**Staphylococcus aureus SAUSA300_0709 (Putative 5'(3')-deoxyribonucleotidase)**

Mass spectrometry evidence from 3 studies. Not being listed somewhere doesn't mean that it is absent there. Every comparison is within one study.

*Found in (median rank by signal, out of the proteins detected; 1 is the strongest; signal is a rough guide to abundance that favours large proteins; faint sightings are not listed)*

  cultured cells	#890 of 1900 (1 study)

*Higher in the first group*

  500 µM 2,2-dipyridyl (6 h) vs untreated — Staphylococcus aureus USA300 LAC wild-type cells grown in TSB — 1.5-fold (n=3)

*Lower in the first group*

  6 µM L15 (5 h) vs DMSO — Staphylococcus aureus USA300 Lac (JE2) cells — 3.1-fold (n=4)
  16 h vs 3 h of growth — cells of Staphylococcus aureus USA300 LAC grown in TSB — 1.9-fold (n=4)